**Protein content of untreated human HCT116 colon cancer cells [1-427 of 8980]**

HCT116 is a human colorectal carcinoma cell line commonly used in drug and cancer studies. The cells were seeded a day ahead and harvested untreated at the start of a time course in normal culture. Whole-cell lysates were digested, labelled with isobaric tandem mass tags and fractionated before LC-MS/MS.

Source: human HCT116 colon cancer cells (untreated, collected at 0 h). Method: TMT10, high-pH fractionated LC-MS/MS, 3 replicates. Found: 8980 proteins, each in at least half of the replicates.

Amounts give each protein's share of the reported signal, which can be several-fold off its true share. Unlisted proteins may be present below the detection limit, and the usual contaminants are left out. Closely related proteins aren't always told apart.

rank,gene,protein_name,amount (ppm)
1,NCL,Nucleolin,9400
2,ACTB,"Actin, cytoplasmic 1",9000
3,HSP90AB1,Heat shock protein HSP 90-beta,8700
4,EEF1A1/EEF1A1P5,Elongation factor 1-alpha 1,8600
5,HSPA8,Heat shock cognate 71 kDa protein,8200
6,GAPDH,Glyceraldehyde-3-phosphate dehydrogenase,7600
7,EZR,Ezrin,7200
8,PLEC,Plectin,6700
9,EEF2,Elongation factor 2,6400
10,H1-2,Histone H1.2,5900
11,HSP90AA1,Heat shock protein HSP 90-alpha,5400
12,KRT18,"Keratin, type I cytoskeletal 18",4900
13,NPM1,Nucleophosmin,4700
14,FLNA,Filamin-A,4400
15,KRT8,"Keratin, type II cytoskeletal 8",4300
16,MYH9,Myosin-9,4200
17,H4C1,Histone H4,4100
18,KRT19,"Keratin, type I cytoskeletal 19",4100
19,H2BC4/H2BC12L/H2BC12,Histone H2B type 1-C/E/F/G/I,4000
20,HSPD1,"60 kDa heat shock protein, mitochondrial",3900
21,ENO1,Alpha-enolase,3900
22,AHNAK,Neuroblast differentiation-associated protein AHNAK,3200
23,P4HB,Protein disulfide-isomerase,3200
24,HNRNPM,Heterogeneous nuclear ribonucleoprotein M,3200
25,AKAP12,A-kinase anchor protein 12,2800
26,RPL3,Large ribosomal subunit protein uL3,2800
27,PPIA,Peptidyl-prolyl cis-trans isomerase A,2700
28,FASN,Fatty acid synthase,2600
29,STIP1,Stress-induced-phosphoprotein 1,2600
30,PKM,Pyruvate kinase PKM,2500
31,H1-4,Histone H1.4,2500
32,PRKDC,DNA-dependent protein kinase catalytic subunit,2300
33,CCT5,T-complex protein 1 subunit epsilon,2300
34,HNRNPU,Heterogeneous nuclear ribonucleoprotein U,2300
35,HSPA9,"Stress-70 protein, mitochondrial",2300
36,ANXA2/ANXA2P2,Annexin A2,2200
37,NME2,Nucleoside diphosphate kinase B,2100
38,RPL11,Large ribosomal subunit protein uL5,2000
39,NOLC1,Nucleolar and coiled-body phosphoprotein 1,2000
40,MKI67,Proliferation marker protein Ki-67,2000
41,TUBA1A,Tubulin alpha-1A chain,2000
42,FABP5,Fatty acid-binding protein 5,2000
43,DYNC1H1,Cytoplasmic dynein 1 heavy chain 1,2000
44,RPS3A,Small ribosomal subunit protein eS1,1900
45,HNRNPC,Heterogeneous nuclear ribonucleoproteins C1/C2,1900
46,LDHA,L-lactate dehydrogenase A chain,1900
47,H2AX,Histone H2AX,1900
48,EEF1G,Elongation factor 1-gamma,1800
49,CCT4,T-complex protein 1 subunit delta,1800
50,HNRNPD,Heterogeneous nuclear ribonucleoprotein D0,1800
51,CCT6A,T-complex protein 1 subunit zeta,1800
52,CFL1,Cofilin-1,1800
53,DDX5,Probable ATP-dependent RNA helicase DDX5,1800
54,SLC25A6,ADP/ATP translocase 3,1800
55,EIF3A,Eukaryotic translation initiation factor 3 subunit A,1800
56,ALDOA,Fructose-bisphosphate aldolase A,1700
57,CALR,Calreticulin,1700
58,CCT2,T-complex protein 1 subunit beta,1700
59,RPS27A,Ubiquitin-ribosomal protein eS31 fusion protein,1700
60,ACTN4,Alpha-actinin-4,1700
61,HSPA4,Heat shock 70 kDa protein 4,1600
62,RPL4,Large ribosomal subunit protein uL4,1600
63,EPRS1,Bifunctional glutamate/proline--tRNA ligase,1600
64,LRPPRC,"Leucine-rich PPR motif-containing protein, mitochondrial",1600
65,EIF4G1,Eukaryotic translation initiation factor 4 gamma 1,1600
66,HSPE1-MOB4,"10 kDa heat shock protein, mitochondrial",1600
67,CLTC,Clathrin heavy chain 1,1600
68,PABPC1,Polyadenylate-binding protein 1,1600
69,TUBB4B,Tubulin beta-4B chain,1600
70,FKBP4,Peptidyl-prolyl cis-trans isomerase FKBP4,1600
71,PARP1,Poly [ADP-ribose] polymerase 1,1500
72,XRCC5,X-ray repair cross-complementing protein 5,1500
73,LMNA,Prelamin-A/C,1500
74,TCP1,T-complex protein 1 subunit alpha,1500
75,CANX,Calnexin,1500
76,RPS2,Small ribosomal subunit protein uS5,1500
77,CCT8,T-complex protein 1 subunit theta,1500
78,HMGB1/HMGB1P1,High mobility group protein B1,1500
79,FLNB,Filamin-B,1500
80,KHSRP,Far upstream element-binding protein 2,1400
81,ATP5F1A,"ATP synthase F(1) complex subunit alpha, mitochondrial",1400
82,HSP90B1,Endoplasmin,1400
83,RPL6,Large ribosomal subunit protein eL6,1400
84,RRBP1,Ribosome-binding protein 1,1400
85,PRPF8,Pre-mRNA-processing-splicing factor 8,1400
86,HSPA1B/HSPA1A,Heat shock 70 kDa protein 1B,1400
87,GCN1,Stalled ribosome sensor GCN1,1400
88,HNRNPK,Heterogeneous nuclear ribonucleoprotein K,1400
89,PHB2,Prohibitin-2,1400
90,GPI,Glucose-6-phosphate isomerase,1400
91,EIF4B,Eukaryotic translation initiation factor 4B,1400
92,HSPA5,Endoplasmic reticulum chaperone BiP,1400
93,TLN1,Talin-1,1400
94,TFRC,Transferrin receptor protein 1,1400
95,DHX9,ATP-dependent RNA helicase A,1400
96,PFKP,"ATP-dependent 6-phosphofructokinase, platelet type",1400
97,HNRNPA3,Heterogeneous nuclear ribonucleoprotein A3,1400
98,H3C15,Histone H3.2,1400
99,EIF4A3,Eukaryotic initiation factor 4A-III,1400
100,VCL,Vinculin,1400
101,SPTAN1,"Spectrin alpha chain, non-erythrocytic 1",1300
102,PRDX1,Peroxiredoxin-1,1300
103,DSP,Desmoplakin,1300
104,MAP4,Microtubule-associated protein,1300
105,HNRNPA2B1,Heterogeneous nuclear ribonucleoproteins A2/B1,1300
106,ANXA1,Annexin A1,1300
107,TPI1,Triosephosphate isomerase,1200
108,RANBP2,E3 SUMO-protein ligase RanBP2,1200
109,NONO,Non-POU domain-containing octamer-binding protein,1200
110,SPTBN1,"Spectrin beta chain, non-erythrocytic 1",1200
111,RPL18,Large ribosomal subunit protein eL18,1200
112,PA2G4,Proliferation-associated protein 2G4,1200
113,PGK1,Phosphoglycerate kinase 1,1200
114,HNRNPAB,Heterogeneous nuclear ribonucleoprotein A/B,1200
115,HNRNPA1/HNRNPA1L2,Heterogeneous nuclear ribonucleoprotein A1,1200
116,SNRNP200,U5 small nuclear ribonucleoprotein 200 kDa helicase,1200
117,TOP1,DNA topoisomerase 1,1200
118,RPS19,Small ribosomal subunit protein eS19,1200
119,ANXA5,Annexin A5,1200
120,SERBP1,SERPINE1 mRNA-binding protein 1,1200
121,RPS7,Small ribosomal subunit protein eS7,1200
122,PTGES3,Prostaglandin E synthase 3,1200
123,RPL28,Large ribosomal subunit protein eL28,1100
124,C7orf25,UPF0415 protein C7orf25,1100
125,SUPT16H,FACT complex subunit SPT16,1100
126,YARS1,"Tyrosine--tRNA ligase, cytoplasmic",1100
127,RPL24,Large ribosomal subunit protein eL24,1100
128,YWHAE,14-3-3 protein epsilon,1100
129,STMN1,Stathmin,1100
130,NUDC,Nuclear migration protein nudC,1100
131,GARS1,Glycine--tRNA ligase,1100
132,EEF1A2,Elongation factor 1-alpha 2,1100
133,RPS3,Small ribosomal subunit protein uS3,1100
134,HNRNPA0,Heterogeneous nuclear ribonucleoprotein A0,1100
135,PFN1,Profilin-1,1100
136,LDHB,L-lactate dehydrogenase B chain,1100
137,RPL37A,Large ribosomal subunit protein eL43,1100
138,MYOF,Myoferlin,1100
139,TKT,Transketolase,1100
140,RPN1,Dolichyl-diphosphooligosaccharide--protein glycosyltransferase subunit 1,1100
141,RPL14,Large ribosomal subunit protein eL14,1100
142,TPR,Nucleoprotein TPR,1000
143,SOD1,Superoxide dismutase [Cu-Zn],1000
144,RPS10,,1000
145,ANXA3,Annexin A3,1000
146,NOP2,28S rRNA (cytosine(4447)-C(5))-methyltransferase,1000
147,CCT3,T-complex protein 1 subunit gamma,1000
148,RPS6,Small ribosomal subunit protein eS6,1000
149,XRCC6,X-ray repair cross-complementing protein 6,1000
150,PDIA3,Protein disulfide-isomerase A3,1000
151,AHCY,Adenosylhomocysteinase,1000
152,TRAP1,"Heat shock protein 75 kDa, mitochondrial",1000
153,ILF3,Interleukin enhancer-binding factor 3,990
154,RPS9,Small ribosomal subunit protein uS4,990
155,TRIM28,Transcription intermediary factor 1-beta,990
156,RBMX,"RNA-binding motif protein, X chromosome",990
157,CSDE1,Cold shock domain-containing protein E1,980
158,RPSA,Small ribosomal subunit protein uS2,980
159,CSE1L,Exportin-2,980
160,DDX3X,ATP-dependent RNA helicase DDX3X,970
161,RPS4X,"Small ribosomal subunit protein eS4, X isoform",970
162,DDX21,Nucleolar RNA helicase 2,960
163,PGAM1,Phosphoglycerate mutase 1,960
164,CCT7,T-complex protein 1 subunit eta,950
165,PAICS,Bifunctional phosphoribosylaminoimidazole carboxylase/phosphoribosylaminoimidazole succinocarboxamide synthetase,950
166,ATP1A1,Sodium/potassium-transporting ATPase subunit alpha-1,950
167,LMNB1,Lamin-B1,940
168,GART,Trifunctional purine biosynthetic protein adenosine-3,940
169,PDCD6IP,Programmed cell death 6-interacting protein,930
170,EIF5A/EIF5AL1,Eukaryotic translation initiation factor 5A-1,930
171,RSL1D1,Ribosomal L1 domain-containing protein 1,930
172,EEF1D,Elongation factor 1-delta,920
173,ASNS,Asparagine synthetase [glutamine-hydrolyzing],920
174,PTBP1,Polypyrimidine tract-binding protein 1,910
175,TPM3,Tropomyosin alpha-3 chain,910
176,RPL34,Large ribosomal subunit protein eL34,910
177,TALDO1,Transaldolase,910
178,CAD,Multifunctional protein CAD,890
179,EIF4A1,Eukaryotic initiation factor 4A-I,890
180,VCP,Transitional endoplasmic reticulum ATPase,880
181,RPL35,Large ribosomal subunit protein uL29,880
182,KPNB1,Importin subunit beta-1,880
183,AARS1,"Alanine--tRNA ligase, cytoplasmic",880
184,RPL26,Large ribosomal subunit protein uL24,870
185,PSMD2,26S proteasome non-ATPase regulatory subunit 2,860
186,KIF5B,Kinesin-1 heavy chain,860
187,YWHAZ,14-3-3 protein zeta/delta,850
188,RPLP2,Large ribosomal subunit protein P2,850
189,MSN,Moesin,850
190,TPT1,Translationally-controlled tumor protein,840
191,DNAJA1,DnaJ homolog subfamily A member 1,840
192,UBA1,Ubiquitin-like modifier-activating enzyme 1,840
193,HSPH1,Heat shock protein 105 kDa,840
194,RPLP0,Large ribosomal subunit protein uL10,830
195,SF3B1,Splicing factor 3B subunit 1,830
196,SSRP1,FACT complex subunit SSRP1,820
197,IPO5,Importin-5,820
198,RPS11,Small ribosomal subunit protein uS17,810
199,RPS25,Small ribosomal subunit protein eS25,800
200,MTHFD1,"C-1-tetrahydrofolate synthase, cytoplasmic",800
201,SEPTIN9,Septin-9,790
202,SFPQ,"Splicing factor, proline- and glutamine-rich",790
203,TARS1,"Threonine--tRNA ligase 1, cytoplasmic",790
204,DNMT1,DNA (cytosine-5)-methyltransferase 1,790
205,TCOF1,Treacle protein,790
206,NUMA1,Nuclear mitotic apparatus protein 1,780
207,LMNB2,Lamin-B2,780
208,BTF3,Transcription factor BTF3,780
209,NAA15,"N-alpha-acetyltransferase 15, NatA auxiliary subunit",780
210,SYNCRIP,Heterogeneous nuclear ribonucleoprotein Q,780
211,MACF1,Microtubule actin crosslinking factor 1,780
212,DDX18,ATP-dependent RNA helicase DDX18,770
213,CKAP5,Cytoskeleton-associated protein 5,770
214,RPL32,Large ribosomal subunit protein eL32,770
215,RPL15,Large ribosomal subunit protein eL15,760
216,CDC37,Hsp90 co-chaperone Cdc37,760
217,RPL17,Large ribosomal subunit protein uL22,760
218,RPL7,Large ribosomal subunit protein uL30,760
219,EIF3C/EIF3CL,Eukaryotic translation initiation factor 3 subunit C,760
220,RPL13,Large ribosomal subunit protein eL13,750
221,BCAP31,B-cell receptor-associated protein 31,750
222,BAZ1B,Tyrosine-protein kinase BAZ1B,750
223,HNRNPR,Heterogeneous nuclear ribonucleoprotein R,750
224,PLIN3,Perilipin-3,740
225,RCC2,Protein RCC2,740
226,WDR1,WD repeat-containing protein 1,730
227,LRRC59,Leucine-rich repeat-containing protein 59,730
228,IMMT,MICOS complex subunit MIC60,730
229,PSAT1,Phosphoserine aminotransferase,720
230,DNAJB1,DnaJ homolog subfamily B member 1,720
231,THRAP3,Thyroid hormone receptor-associated protein 3,720
232,PDIA4,Protein disulfide-isomerase A4,710
233,OLA1,Obg-like ATPase 1,710
234,PSMD1,26S proteasome non-ATPase regulatory subunit 1,710
235,MCM3,DNA replication licensing factor MCM3,700
236,VDAC1,Non-selective voltage-gated ion channel VDAC1,700
237,IQGAP1,Ras GTPase-activating-like protein IQGAP1,700
238,FSCN1,Fascin,700
239,RACK1,Small ribosomal subunit protein RACK1,690
240,CAP1,Adenylyl cyclase-associated protein 1,680
241,MCM6,DNA replication licensing factor MCM6,680
242,MATR3,Matrin-3,680
243,NPEPPS,Puromycin-sensitive aminopeptidase,680
244,EIF3B,Eukaryotic translation initiation factor 3 subunit B,680
245,SMC1A,Structural maintenance of chromosomes protein 1A,680
246,BZW1,eIF5-mimic protein 2,680
247,ST13/ST13P4/ST13P5,Hsc70-interacting protein,670
248,RPS21,Small ribosomal subunit protein eS21,670
249,DIAPH1,Protein diaphanous homolog 1,670
250,HSPB1,Heat shock protein beta-1,670
251,KARS1,Lysine--tRNA ligase,660
252,CAND1,Cullin-associated NEDD8-dissociated protein 1,660
253,ATP2A2,Sarcoplasmic/endoplasmic reticulum calcium ATPase 2,660
254,S100A10,Protein S100-A10,660
255,AHSA1,Activator of 90 kDa heat shock protein ATPase homolog 1,660
256,DYNC2H1,Cytoplasmic dynein 2 heavy chain 1,660
257,RPS18,Small ribosomal subunit protein uS13,660
258,MCM5,DNA replication licensing factor MCM5,660
259,CLIC1,Chloride intracellular channel protein 1,660
260,RPL31,Large ribosomal subunit protein eL31,650
261,PABPC4,Polyadenylate-binding protein 4,650
262,RARS1,"Arginine--tRNA ligase, cytoplasmic",650
263,ACLY,ATP-citrate synthase,650
264,HNRNPH1,Heterogeneous nuclear ribonucleoprotein H,650
265,RPS5,Small ribosomal subunit protein uS7,640
266,GSTO1,Glutathione S-transferase omega-1,640
267,PDCD11,Protein RRP5 homolog,640
268,CHD4,Chromodomain-helicase-DNA-binding protein 4,640
269,ATP5F1B,"ATP synthase F(1) complex subunit beta, mitochondrial",640
270,EIF5B,Eukaryotic translation initiation factor 5B,640
271,DDB1,DNA damage-binding protein 1,630
272,RANBP1,Ran-specific GTPase-activating protein,630
273,HMGB2,High mobility group protein B2,630
274,CHORDC1,Cysteine and histidine-rich domain-containing protein 1,630
275,PGD,"6-phosphogluconate dehydrogenase, decarboxylating",630
276,PSMD3,26S proteasome non-ATPase regulatory subunit 3,630
277,HNRNPL,Heterogeneous nuclear ribonucleoprotein L,630
278,EIF5,Eukaryotic translation initiation factor 5,620
279,S100A6,Protein S100-A6,620
280,XPO1,Exportin-1,620
281,TUBB,Tubulin beta chain,620
282,RBM17,Splicing factor 45,620
283,YWHAG,14-3-3 protein gamma,620
284,DDX46,Probable ATP-dependent RNA helicase DDX46,620
285,MAGEB2,Melanoma-associated antigen B2,620
286,MDH2,"Malate dehydrogenase, mitochondrial",610
287,HEATR1,HEAT repeat-containing protein 1,610
288,TNPO1,Transportin-1,610
289,PCBP1,Poly(rC)-binding protein 1,610
290,HYOU1,Hypoxia up-regulated protein 1,600
291,YBX1,Y-box-binding protein 1,600
292,RPL10A,Large ribosomal subunit protein uL1,600
293,LARS1,"Leucine--tRNA ligase, cytoplasmic",600
294,RPS20,Small ribosomal subunit protein uS10,590
295,PCNA,Proliferating cell nuclear antigen,590
296,CAPRIN1,Caprin-1,590
297,SND1,Staphylococcal nuclease domain-containing protein 1,590
298,ATIC,Bifunctional purine biosynthesis protein ATIC,590
299,GSTP1,Glutathione S-transferase P,590
300,NASP,Nuclear autoantigenic sperm protein,590
301,PUF60,Poly(U)-binding-splicing factor PUF60,590
302,SF3B3,Splicing factor 3B subunit 3,580
303,PHGDH,D-3-phosphoglycerate dehydrogenase,580
304,RPL29,Large ribosomal subunit protein eL29,580
305,ADAR,Double-stranded RNA-specific adenosine deaminase,580
306,ATAD3B,ATPase family AAA domain-containing protein 3B,570
307,RPL7A,Large ribosomal subunit protein eL8,570
308,EIF2S2,Eukaryotic translation initiation factor 2 subunit 2,570
309,SSB,Lupus La protein,570
310,HDLBP,Vigilin,570
311,DDX24,ATP-dependent RNA helicase DDX24,570
312,LGALS1,Galectin-1,570
313,COPA,Coatomer subunit alpha,570
314,DHX15,ATP-dependent RNA helicase DHX15,570
315,CCAR2,Cell cycle and apoptosis regulator protein 2,570
316,SF3B2,Splicing factor 3B subunit 2,570
317,PSMA6,Proteasome subunit alpha type-6,570
318,IARS1,"Isoleucine--tRNA ligase, cytoplasmic",570
319,KHDRBS1,"KH domain-containing, RNA-binding, signal transduction-associated protein 1",560
320,MCM4,DNA replication licensing factor MCM4,560
321,GOT2,"Aspartate aminotransferase, mitochondrial",560
322,DDX39B,Spliceosome RNA helicase DDX39B,560
323,BCLAF1,Bcl-2-associated transcription factor 1,560
324,COPB2,Coatomer subunit beta',560
325,CD9,CD9 antigen,550
326,PDAP1,28 kDa heat- and acid-stable phosphoprotein,550
327,SMARCA5,SWI/SNF-related matrix-associated actin-dependent regulator of chromatin subfamily A member 5,550
328,MCM2,DNA replication licensing factor MCM2,550
329,UBR4,E3 ubiquitin-protein ligase UBR4,550
330,MCM7,DNA replication licensing factor MCM7,550
331,SAFB,Scaffold attachment factor B1,550
332,VDAC2,Non-selective voltage-gated ion channel VDAC2,550
333,RDX,Radixin,550
334,COPG1,Coatomer subunit gamma-1,550
335,METAP2,Methionine aminopeptidase 2,540
336,SET/SETSIP,Protein SET,540
337,FUBP1,Far upstream element-binding protein 1,540
338,FAT1,Protocadherin Fat 1,540
339,DDX10,Probable ATP-dependent RNA helicase DDX10,540
340,RPL23A,Large ribosomal subunit protein uL23,540
341,RAN,GTP-binding nuclear protein Ran,540
342,MT2A,Metallothionein-2,540
343,PRPF6,Pre-mRNA-processing factor 6,540
344,RPL12,Large ribosomal subunit protein uL11,540
345,ITGB1,Integrin beta-1,530
346,FLNC,Filamin-C,530
347,USP5,Ubiquitin carboxyl-terminal hydrolase 5,530
348,SERPINH1,Serpin H1,530
349,HMGN2,Non-histone chromosomal protein HMG-17,530
350,TUFM,"Elongation factor Tu, mitochondrial",530
351,PSMA3,Proteasome subunit alpha type-3,530
352,AP1B1,AP-1 complex subunit beta-1,530
353,CTNNA1,Catenin alpha-1,530
354,BZW2,eIF5-mimic protein 1,530
355,SFN,14-3-3 protein sigma,520
356,GMPS,GMP synthase [glutamine-hydrolyzing],520
357,PSMC1,26S proteasome regulatory subunit 4,520
358,SPECC1,Cytospin-B,520
359,GANAB,Neutral alpha-glucosidase AB,520
360,EIF4G2,Eukaryotic translation initiation factor 4 gamma 2,520
361,RPS23,Small ribosomal subunit protein uS12,520
362,ACTC1/ACTG2/ACTA1/…,"Actin, alpha cardiac muscle 1",520
363,HNRNPDL,Heterogeneous nuclear ribonucleoprotein D-like,520
364,RPL37,Large ribosomal subunit protein eL37,520
365,PSMD13,26S proteasome non-ATPase regulatory subunit 13,510
366,EFTUD2,116 kDa U5 small nuclear ribonucleoprotein component,510
367,GDI2,Rab GDP dissociation inhibitor beta,510
368,RPL5,Large ribosomal subunit protein uL18,510
369,PYGB,"Glycogen phosphorylase, brain form",510
370,ROCK2,Rho-associated protein kinase 2,510
371,SF3A1,Splicing factor 3A subunit 1,510
372,PRRC2C,Protein PRRC2C,510
373,RALGAPA1,Ral GTPase-activating protein subunit alpha-1,500
374,HP1BP3,Heterochromatin protein 1-binding protein 3,500
375,SRP72,Signal recognition particle subunit SRP72,500
376,NUP93,Nuclear pore complex protein Nup93,500
377,SMARCC1,SWI/SNF complex subunit SMARCC1,500
378,KTN1,Kinectin,500
379,RPL18A,Large ribosomal subunit protein eL20,500
380,SHMT2,"Serine hydroxymethyltransferase, mitochondrial",500
381,RPL23,Large ribosomal subunit protein uL14,500
382,LYAR,Cell growth-regulating nucleolar protein,500
383,SLC25A3,Solute carrier family 25 member 3,500
384,ITGB4,Integrin beta-4,490
385,GEMIN5,Gem-associated protein 5,490
386,PNN,Pinin,490
387,SRRT,Serrate RNA effector molecule homolog,490
388,HECTD1,E3 ubiquitin-protein ligase HECTD1,490
389,ITPRID2,Protein ITPRID2,490
390,ANXA6,Annexin A6,490
391,PDS5A,Sister chromatid cohesion protein PDS5 homolog A,490
392,PPIB,Peptidyl-prolyl cis-trans isomerase B,490
393,PARK7,Parkinson disease protein 7,490
394,RPL8,Large ribosomal subunit protein uL2,480
395,FXR1,RNA-binding protein FXR1,480
396,PRDX6,Peroxiredoxin-6,480
397,CAV1,Caveolin-1,480
398,RPL21,Large ribosomal subunit protein eL21,480
399,MYH10,Myosin-10,480
400,DHX30,ATP-dependent RNA helicase DHX30,470
401,CACYBP,Calcyclin-binding protein,470
402,ACIN1,Apoptotic chromatin condensation inducer 1,470
403,RPL13A,Large ribosomal subunit protein uL13,470
404,U2SURP,U2 snRNP-associated SURP motif-containing protein,470
405,PRDX3,"Thioredoxin-dependent peroxide reductase, mitochondrial",470
406,LASP1,LIM and SH3 domain protein 1,470
407,CLUH,Clustered mitochondria protein homolog,470
408,VDAC3,Non-selective voltage-gated ion channel VDAC3,470
409,MDN1,Midasin,470
410,CORO1C,Coronin-1C,470
411,ALDH1A3,Retinaldehyde dehydrogenase 3,460
412,RPS16,Small ribosomal subunit protein uS9,460
413,PRMT5,Protein arginine N-methyltransferase 5,460
414,QARS1,Glutamine--tRNA ligase,460
415,MAT2A,S-adenosylmethionine synthase isoform type-2,460
416,HSPA6/HSPA7,Heat shock 70 kDa protein 6,460
417,EPCAM,Epithelial cell adhesion molecule,460
418,TOMM70,Mitochondrial import receptor subunit TOM70,460
419,CAPN1,Calpain-1 catalytic subunit,460
420,PSMA1,Proteasome subunit alpha type-1,460
421,NACA,Nascent polypeptide-associated complex subunit alpha,460
422,SNRPA,U1 small nuclear ribonucleoprotein A,450
423,RRP12,RRP12-like protein,450
424,RUVBL2,RuvB-like 2,450
425,SMC2,Structural maintenance of chromosomes protein 2,450
426,PPA1,Inorganic pyrophosphatase,450
427,LIMA1,LIM domain and actin-binding protein 1,450

Besides the usual abundant housekeeping proteins, the simple-epithelium keratins 8, 18 and 19 and the microvillus protein ezrin rank high, in line with the epithelial origin of these colon cancer cells. Nucleolar proteins such as nucleolin, nucleophosmin and NOLC1 and the proliferation marker Ki-67 reflect actively growing cells.